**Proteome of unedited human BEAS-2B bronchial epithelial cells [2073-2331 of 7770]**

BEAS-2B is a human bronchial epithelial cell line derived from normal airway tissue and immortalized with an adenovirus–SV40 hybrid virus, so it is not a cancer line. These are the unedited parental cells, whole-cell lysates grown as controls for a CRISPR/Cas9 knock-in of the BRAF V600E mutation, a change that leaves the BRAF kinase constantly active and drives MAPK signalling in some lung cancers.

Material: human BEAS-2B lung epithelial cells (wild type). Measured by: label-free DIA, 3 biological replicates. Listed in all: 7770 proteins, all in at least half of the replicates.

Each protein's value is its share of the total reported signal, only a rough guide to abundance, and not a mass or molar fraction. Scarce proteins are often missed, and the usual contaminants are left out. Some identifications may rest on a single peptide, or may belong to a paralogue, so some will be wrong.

| gene name | accession | name | share (ppm) |
| --- | --- | --- | --- |
| ASNS | P08243 | Asparagine synthetase [glutamine-hydrolyzing] | 64 |
| NAE1 | Q13564 | NEDD8-activating enzyme E1 regulatory subunit | 64 |
| LEO1 | Q8WVC0 | RNA polymerase-associated protein LEO1 | 64 |
| EXOSC5 | Q9NQT4 | Exosome complex component RRP46 | 64 |
| CD2BP2 | O95400 | CD2 antigen cytoplasmic tail-binding protein 2 | 64 |
| TPX2 | Q9ULW0 | Targeting protein for Xklp2 | 64 |
| AFDN | P55196 | Afadin | 64 |
| MTMR2 | Q13614 | Phosphatidylinositol-3,5-bisphosphate 3-phosphatase MTMR2 | 64 |
| MIDEAS | Q6PJG2 | Mitotic deacetylase-associated SANT domain protein | 64 |
| SLAIN2 | Q9P270 | SLAIN motif-containing protein 2 | 64 |
| DDX39A | O00148 | ATP-dependent RNA helicase DDX39A | 64 |
| NUP37 | Q8NFH4 | Nucleoporin Nup37 | 64 |
| CDC123 | O75794 | Translation initiation factor eIF2 assembly protein | 64 |
| WDR5 | P61964 | WD repeat-containing protein 5 | 64 |
| DGKA | P23743 | Diacylglycerol kinase alpha | 64 |
| RAI14 | Q9P0K7 | Ankycorbin | 64 |
| MRPS7 | Q9Y2R9 | Small ribosomal subunit protein uS7m | 64 |
| FNDC3A | Q9Y2H6 | Fibronectin type-III domain-containing protein 3A | 64 |
| TYMS | P04818 | Thymidylate synthase | 64 |
| NDRG1 | Q92597 | Protein NDRG1 | 64 |
| LMO7 | Q8WWI1 | LIM domain only protein 7 | 63 |
| PHLDB1 | Q86UU1 | Pleckstrin homology-like domain family B member 1 | 63 |
| SCYL1 | Q96KG9 | N-terminal kinase-like protein | 63 |
| LPP | Q93052 | Lipoma-preferred partner | 63 |
| EIF2B3 | Q9NR50 | Translation initiation factor eIF2B subunit gamma | 63 |
| LETM1 | O95202 | Mitochondrial proton/calcium exchanger protein | 63 |
| SLC25A11 | Q02978 | Mitochondrial 2-oxoglutarate/malate carrier protein | 63 |
| CSRP3 | P50461 | Cysteine and glycine-rich protein 3 | 63 |
| NDUFB8 | O95169 | NADH dehydrogenase [ubiquinone] 1 beta subcomplex subunit 8, mitochondrial | 63 |
| DUSP12 | Q9UNI6 | Dual specificity protein phosphatase 12 | 63 |
| HMCES | Q96FZ2 | Abasic site processing protein HMCES | 63 |
| PDS5B | Q9NTI5 | Sister chromatid cohesion protein PDS5 homolog B | 63 |
| CCDC6 | Q16204 | Coiled-coil domain-containing protein 6 | 63 |
| SRSF5 | Q13243 | Serine/arginine-rich splicing factor 5 | 63 |
| DLG1 | Q12959 | Disks large homolog 1 | 63 |
| SCD | O00767 | Stearoyl-CoA desaturase | 63 |
| ERG28 | Q9UKR5 | Ergosterol biosynthetic protein 28 homolog | 63 |
| TELO2 | Q9Y4R8 | Telomere length regulation protein TEL2 homolog | 63 |
| BUD31 | P41223 | Protein BUD31 homolog | 63 |
| LSM2 | Q9Y333 | U6 snRNA-associated Sm-like protein LSm2 | 63 |
| ITGAV | P06756 | Integrin alpha-V | 63 |
| GLMN | Q92990 | Glomulin | 63 |
| SPTLC1 | O15269 | Serine palmitoyltransferase 1 | 63 |
| RTF2 | Q9BY42 | Replication termination factor 2 | 63 |
| ARAF | P10398 | Serine/threonine-protein kinase A-Raf | 63 |
| HEATR3 | Q7Z4Q2 | HEAT repeat-containing protein 3 | 63 |
| DMAP1 | Q9NPF5 | DNA methyltransferase 1-associated protein 1 | 63 |
| C8orf33 | Q9H7E9 | UPF0488 protein C8orf33 | 62 |
| RPL35A | P18077 | Large ribosomal subunit protein eL33 | 62 |
| SAP30BP | Q9UHR5 | SAP30-binding protein | 62 |
| STUB1 | Q9UNE7 | E3 ubiquitin-protein ligase CHIP | 62 |
| PRDX2 | P32119 | Peroxiredoxin-2 | 62 |
| RTCA | O00442 | RNA 3'-terminal phosphate cyclase | 62 |
| RNF40 | O75150 | E3 ubiquitin-protein ligase BRE1B | 62 |
| PITRM1 | Q5JRX3 | Presequence protease, mitochondrial | 62 |
| PDE12 | Q6L8Q7 | 2',5'-phosphodiesterase 12 | 62 |
| GALE | Q14376 | UDP-glucose 4-epimerase | 62 |
| OCC1 | Q8TAD7 | Overexpressed in colon carcinoma 1 protein | 62 |
| TMEM167A | Q8TBQ9 | Protein kish-A | 62 |
| MAD1L1 | Q9Y6D9 | Mitotic spindle assembly checkpoint protein MAD1 | 62 |
| PIK3C3 | Q8NEB9 | Phosphatidylinositol 3-kinase catalytic subunit type 3 | 62 |
| CUTC | Q9NTM9 | Copper homeostasis protein cutC homolog | 62 |
| STAT6 | P42226 | Signal transducer and activator of transcription 6 | 62 |
| GSK3A | P49840 | Glycogen synthase kinase-3 alpha | 62 |
| DRAP1 | Q14919 | Dr1-associated corepressor | 62 |
| PRKAA1 | Q13131 | 5'-AMP-activated protein kinase catalytic subunit alpha-1 | 62 |
| NEXN | Q0ZGT2 | Nexilin | 62 |
| RAB9A | P51151 | Ras-related protein Rab-9A | 62 |
| UBXN7 | O94888 | UBX domain-containing protein 7 | 62 |
| SMARCA4 | P51532 | SWI/SNF-related matrix-associated actin-dependent regulator of chromatin subfamily A member 4 | 62 |
| MPZL1 | O95297 | Myelin protein zero-like protein 1 | 62 |
| ESYT2 | A0FGR8 | Extended synaptotagmin-2 | 62 |
| PARVA | Q9NVD7 | Alpha-parvin | 62 |
| SMURF1 | Q9HCE7 | E3 ubiquitin-protein ligase SMURF1 | 62 |
| ATAD2 | Q6PL18 | ATPase family AAA domain-containing protein 2 | 62 |
| ATAD1 | Q8NBU5 | Outer mitochondrial transmembrane helix translocase | 62 |
| NCK1 | P16333 | SH2/SH3 adapter protein NCK1 | 62 |
| CHAF1B | Q13112 | Chromatin assembly factor 1 subunit B | 61 |
| KPNA4 | O00629 | Importin subunit alpha-3 | 61 |
| AGRN | O00468 | Agrin | 61 |
| TRIP11 | Q15643 | Thyroid receptor-interacting protein 11 | 61 |
| RFC1 | P35251 | Replication factor C subunit 1 | 61 |
| UBA5 | Q9GZZ9 | Ubiquitin-like modifier-activating enzyme 5 | 61 |
| NFIC | P08651 | Nuclear factor 1 C-type | 61 |
| COASY | Q13057 | Bifunctional coenzyme A synthase | 61 |
| PTDSS2 | Q9BVG9 | Phosphatidylserine synthase 2 | 61 |
| ALG5 | Q9Y673 | Dolichyl-phosphate beta-glucosyltransferase | 61 |
| JMJD6 | Q6NYC1 | Bifunctional arginine demethylase and lysyl-hydroxylase JMJD6 | 61 |
| COL18A1 | P39060 | Collagen alpha-1(XVIII) chain | 61 |
| RIPK1 | Q13546 | Receptor-interacting serine/threonine-protein kinase 1 | 61 |
| PPP6C | O00743 | Serine/threonine-protein phosphatase 6 catalytic subunit | 61 |
| CD82 | P27701 | CD82 antigen | 61 |
| HAUS5 | O94927 | HAUS augmin-like complex subunit 5 | 61 |
| SOAT1 | P35610 | Sterol O-acyltransferase 1 | 61 |
| ITGA6 | P23229 | Integrin alpha-6 | 61 |
| ALDH3A2 | P51648 | Aldehyde dehydrogenase family 3 member A2 | 61 |
| NEDD4L | Q96PU5 | E3 ubiquitin-protein ligase NEDD4-like | 61 |
| MT-ND2 | P03891 | NADH-ubiquinone oxidoreductase chain 2 | 61 |
| RRP1B | Q14684 | Ribosomal RNA processing protein 1 homolog B | 61 |
| TIMM50 | Q3ZCQ8 | Mitochondrial import inner membrane translocase subunit TIM50 | 61 |
| GINS2 | Q9Y248 | DNA replication complex GINS protein PSF2 | 61 |
| TRIR | Q9BQ61 | Telomerase RNA component interacting RNase | 61 |
| NUDT16L1 | Q9BRJ7 | Tudor-interacting repair regulator protein | 61 |
| GEMIN4 | P57678 | Gem-associated protein 4 | 61 |
| PCYT2 | Q99447 | Ethanolamine-phosphate cytidylyltransferase | 61 |
| CKS2 | P33552 | Cyclin-dependent kinases regulatory subunit 2 | 61 |
| MTX1 | Q13505 | Metaxin-1 | 60 |
| PDE4DIP | Q5VU43 | Myomegalin | 60 |
| ASH2L | Q9UBL3 | Set1/Ash2 histone methyltransferase complex subunit ASH2 | 60 |
| STK25 | O00506 | Serine/threonine-protein kinase 25 | 60 |
| RACGAP1 | Q9H0H5 | Rac GTPase-activating protein 1 | 60 |
| DHX16 | O60231 | Pre-mRNA-splicing factor ATP-dependent RNA helicase DHX16 | 60 |
| TFG | Q92734 | Protein TFG | 60 |
| CAT | P04040 | Catalase | 60 |
| SNRPD1 | P62314 | Small nuclear ribonucleoprotein Sm D1 | 60 |
| TOM1L1 | O75674 | TOM1-like protein 1 | 60 |
| POLR2C | P19387 | DNA-directed RNA polymerase II subunit RPB3 | 60 |
| DKK1 | O94907 | Dickkopf-related protein 1 | 60 |
| SEC24D | O94855 | Protein transport protein Sec24D | 60 |
| CIP2A | Q8TCG1 | Protein CIP2A | 60 |
| TPP2 | P29144 | Tripeptidyl-peptidase 2 | 60 |
| PLXNB2 | O15031 | Plexin-B2 | 60 |
| RETSAT | Q6NUM9 | All-trans-retinol 13,14-reductase | 60 |
| JUP | P14923 | Junction plakoglobin | 60 |
| LAMTOR3 | Q9UHA4 | Ragulator complex protein LAMTOR3 | 60 |
| PML | P29590 | Protein PML | 60 |
| MRPL39 | Q9NYK5 | Large ribosomal subunit protein mL39 | 60 |
| FBXO22 | Q8NEZ5 | F-box only protein 22 | 60 |
| RRP12 | Q5JTH9 | RRP12-like protein | 60 |
| STT3B | Q8TCJ2 | Dolichyl-diphosphooligosaccharide--protein glycosyltransferase subunit STT3B | 60 |
| NDUFB7 | P17568 | NADH dehydrogenase [ubiquinone] 1 beta subcomplex subunit 7 | 60 |
| MPRIP | Q6WCQ1 | Myosin phosphatase Rho-interacting protein | 60 |
| ZNF326 | Q5BKZ1 | DBIRD complex subunit ZNF326 | 60 |
| QPCTL | Q9NXS2 | Glutaminyl-peptide cyclotransferase-like protein | 60 |
| STX4 | Q12846 | Syntaxin-4 | 60 |
| SRPRA | P08240 | Signal recognition particle receptor subunit alpha | 60 |
| AARS2 | Q5JTZ9 | Alanine--tRNA ligase, mitochondrial | 60 |
| JPT1 | Q9UK76 | Jupiter microtubule associated homolog 1 | 59 |
| KIF22 | Q14807 | Kinesin-like protein KIF22 | 59 |
| GTF2B | Q00403 | Transcription initiation factor IIB | 59 |
| MRI1 | Q9BV20 | Methylthioribose-1-phosphate isomerase | 59 |
| IMP3 | Q9NV31 | U3 small nucleolar ribonucleoprotein protein IMP3 | 59 |
| HRAS | P01112 | GTPase HRas | 59 |
| MRPL50 | Q8N5N7 | Large ribosomal subunit protein mL50 | 59 |
| DCAKD | Q8WVC6 | Dephospho-CoA kinase domain-containing protein | 59 |
| HSPA13 | P48723 | Heat shock 70 kDa protein 13 | 59 |
| ARK2N | Q96B23 | Protein ARK2N | 59 |
| EIF1AY | O14602 | Eukaryotic translation initiation factor 1A, Y-chromosomal | 59 |
| DNASE2 | O00115 | Deoxyribonuclease-2-alpha | 59 |
| ORMDL1 | Q9P0S3 | ORM1-like protein 1 | 59 |
| THYN1 | Q9P016 | Thymocyte nuclear protein 1 | 59 |
| RRP9 | O43818 | U3 small nucleolar RNA-interacting protein 2 | 59 |
| ARHGDIB | P52566 | Rho GDP-dissociation inhibitor 2 | 59 |
| RABL6 | Q3YEC7 | Rab-like protein 6 | 59 |
| ALDH6A1 | Q02252 | Methylmalonate-semialdehyde/malonate-semialdehyde dehydrogenase [acylating], mitochondrial | 59 |
| IDH3B | O43837 | Isocitrate dehydrogenase [NAD] subunit beta, mitochondrial | 59 |
| PPP6R3 | Q5H9R7 | Serine/threonine-protein phosphatase 6 regulatory subunit 3 | 59 |
| ANKFY1 | Q9P2R3 | Rabankyrin-5 | 59 |
| NT5C2 | P49902 | Cytosolic purine 5'-nucleotidase | 59 |
| PPWD1 | Q96BP3 | Peptidylprolyl isomerase domain and WD repeat-containing protein 1 | 59 |
| ARPC1A | Q92747 | Actin-related protein 2/3 complex subunit 1A | 59 |
| NFIB | O00712 | Nuclear factor 1 B-type | 59 |
| BCL10 | O95999 | B-cell lymphoma/leukemia 10 | 59 |
| SPC25 | Q9HBM1 | Kinetochore protein Spc25 | 59 |
| CNPY3 | Q9BT09 | Protein canopy homolog 3 | 59 |
| ORC2 | Q13416 | Origin recognition complex subunit 2 | 58 |
| IQGAP3 | Q86VI3 | Ras GTPase-activating-like protein IQGAP3 | 58 |
| ANKHD1 | Q8IWZ3 | Ankyrin repeat and KH domain-containing protein 1 | 58 |
| PAAF1 | Q9BRP4 | Proteasomal ATPase-associated factor 1 | 58 |
| RRAGA | Q7L523 | Ras-related GTP-binding protein A | 58 |
| NUP43 | Q8NFH3 | Nucleoporin Nup43 | 58 |
| FHOD1 | Q9Y613 | FH1/FH2 domain-containing protein 1 | 58 |
| CDC23 | Q9UJX2 | Cell division cycle protein 23 homolog | 58 |
| POLR1D | P0DPB6 | DNA-directed RNA polymerases I and III subunit RPAC2 | 58 |
| TRIOBP | Q9H2D6 | TRIO and F-actin-binding protein | 58 |
| RAD21 | O60216 | Double-strand-break repair protein rad21 homolog | 58 |
| CPSF2 | Q9P2I0 | Cleavage and polyadenylation specificity factor subunit 2 | 58 |
| PIGU | Q9H490 | GPI-anchor transamidase component PIGU | 58 |
| CSTF3 | Q12996 | Cleavage stimulation factor subunit 3 | 58 |
| EWSR1 | Q01844 | RNA-binding protein EWS | 58 |
| SMARCE1 | Q969G3 | SWI/SNF-related matrix-associated actin-dependent regulator of chromatin subfamily E member 1 | 58 |
| NDUFA5 | Q16718 | NADH dehydrogenase [ubiquinone] 1 alpha subcomplex subunit 5 | 58 |
| NEU1 | Q99519 | Sialidase-1 | 58 |
| PCID2 | Q5JVF3 | PCI domain-containing protein 2 | 58 |
| GOLT1B | Q9Y3E0 | Vesicle transport protein GOT1B | 58 |
| PWP2 | Q15269 | Periodic tryptophan protein 2 homolog | 58 |
| DERPC | P0CG12 | Decreased expression in renal and prostate cancer protein | 58 |
| RGL2 | O15211 | Ral guanine nucleotide dissociation stimulator-like 2 | 58 |
| CD276 | Q5ZPR3 | CD276 antigen | 58 |
| TCEAL4 | Q96EI5 | Transcription elongation factor A protein-like 4 | 58 |
| BCCIP | Q9P287 | BRCA2 and CDKN1A-interacting protein | 58 |
| RABGAP1 | Q9Y3P9 | Rab GTPase-activating protein 1 | 58 |
| WRNIP1 | Q96S55 | ATPase WRNIP1 | 58 |
| NDUFAF3 | Q9BU61 | NADH dehydrogenase [ubiquinone] 1 alpha subcomplex assembly factor 3 | 58 |
| GRWD1 | Q9BQ67 | Glutamate-rich WD repeat-containing protein 1 | 58 |
| RNF213 | Q63HN8 | E3 ubiquitin-protein ligase RNF213 | 58 |
| DDX50 | Q9BQ39 | ATP-dependent RNA helicase DDX50 | 58 |
| NFS1 | Q9Y697 | Cysteine desulfurase | 58 |
| CHERP | Q8IWX8 | Calcium homeostasis endoplasmic reticulum protein | 58 |
| EXOC4 | Q96A65 | Exocyst complex component 4 | 57 |
| MPG | P29372 | DNA-3-methyladenine glycosylase | 57 |
| CEP170 | Q5SW79 | Centrosomal protein of 170 kDa | 57 |
| CLPX | O76031 | ATP-dependent clpX-like chaperone, mitochondrial | 57 |
| THOC6 | Q86W42 | THO complex subunit 6 | 57 |
| AFG2A | Q8NB90 | ATPase family gene 2 protein homolog A | 57 |
| SEC16A | O15027 | Protein transport protein Sec16A | 57 |
| PPP1R10 | Q96QC0 | Serine/threonine-protein phosphatase 1 regulatory subunit 10 | 57 |
| PRRC2A | P48634 | Protein PRRC2A | 57 |
| STRN | O43815 | Striatin | 57 |
| WASF2 | Q9Y6W5 | Actin-binding protein WASF2 | 57 |
| HECTD1 | Q9ULT8 | E3 ubiquitin-protein ligase HECTD1 | 57 |
| ARHGAP35 | Q9NRY4 | Rho GTPase-activating protein 35 | 57 |
| SH3GLB2 | Q9NR46 | Endophilin-B2 | 57 |
| CCNB2 | O95067 | G2/mitotic-specific cyclin-B2 | 57 |
| C11orf98 | E9PRG8 | Uncharacterized protein C11orf98 | 57 |
| ACOX3 | O15254 | Peroxisomal acyl-coenzyme A oxidase 3 | 57 |
| SUPT6H | Q7KZ85 | Transcription elongation factor SPT6 | 57 |
| NDE1 | Q9NXR1 | Nuclear distribution protein nudE homolog 1 | 57 |
| MOV10 | Q9HCE1 | Helicase MOV-10 | 57 |
| TMEM165 | Q9HC07 | Putative divalent cation/proton antiporter TMEM165 | 57 |
| CARHSP1 | Q9Y2V2 | Calcium-regulated heat-stable protein 1 | 57 |
| CEP97 | Q8IW35 | Centrosomal protein of 97 kDa | 57 |
| PSEN1 | P49768 | Presenilin-1 | 57 |
| BROX | Q5VW32 | BRO1 domain-containing protein BROX | 57 |
| VPS45 | Q9NRW7 | Vacuolar protein sorting-associated protein 45 | 57 |
| HACD2 | Q6Y1H2 | Very-long-chain (3R)-3-hydroxyacyl-CoA dehydratase 2 | 57 |
| GMPR2 | Q9P2T1 | GMP reductase 2 | 57 |
| SPATS2L | Q9NUQ6 | SPATS2-like protein | 57 |
| CHMP2B | Q9UQN3 | Charged multivesicular body protein 2b | 56 |
| MYO6 | Q9UM54 | Unconventional myosin-VI | 56 |
| GNL3 | Q9BVP2 | Guanine nucleotide-binding protein-like 3 | 56 |
| CC2D1A | Q6P1N0 | Coiled-coil and C2 domain-containing protein 1A | 56 |
| GALM | Q96C23 | Galactose mutarotase | 56 |
| DNAJC19 | Q96DA6 | Mitochondrial import inner membrane translocase subunit TIM14 | 56 |
| APOBEC3B | Q9UH17 | DNA dC->dU-editing enzyme APOBEC-3B | 56 |
| ITSN1 | Q15811 | Intersectin-1 | 56 |
| FYCO1 | Q9BQS8 | FYVE and coiled-coil domain-containing protein 1 | 56 |
| ITGA7 | Q13683 | Integrin alpha-7 | 56 |
| CLUH | O75153 | Clustered mitochondria protein homolog | 56 |
| PTPRF | P10586 | Receptor-type tyrosine-protein phosphatase F | 56 |
| LRCH3 | Q96II8 | DISP complex protein LRCH3 | 56 |
| GUK1 | Q16774 | Guanylate kinase | 56 |
| PES1 | O00541 | Pescadillo homolog | 56 |
| NCKIPSD | Q9NZQ3 | NCK-interacting protein with SH3 domain | 56 |
| MOCS2 | O96033 | Molybdopterin synthase sulfur carrier subunit | 56 |
| APPL1 | Q9UKG1 | DCC-interacting protein 13-alpha | 56 |
| STXBP2 | Q15833 | Syntaxin-binding protein 2 | 56 |
| GSK3B | P49841 | Glycogen synthase kinase-3 beta | 56 |
| SORBS3 | O60504 | Vinexin | 56 |
| MT-ND1 | P03886 | NADH-ubiquinone oxidoreductase chain 1 | 56 |
| MAPRE3 | Q9UPY8 | Microtubule-associated protein RP/EB family member 3 | 56 |
| CRAT | P43155 | Carnitine O-acetyltransferase | 56 |
| NUFIP2 | Q7Z417 | FMR1-interacting protein NUFIP2 | 56 |
| RPL27 | P61353 | Large ribosomal subunit protein eL27 | 56 |
| NACA | E9PAV3 | Nascent polypeptide-associated complex subunit alpha, muscle-specific form | 56 |
| ABCF2 | Q9UG63 | ATP-binding cassette sub-family F member 2 | 56 |
| HMMR | O75330 | Hyaluronan mediated motility receptor | 56 |
| RRP15 | Q9Y3B9 | RRP15-like protein | 56 |
| EFL1 | Q7Z2Z2 | Elongation factor-like GTPase 1 | 56 |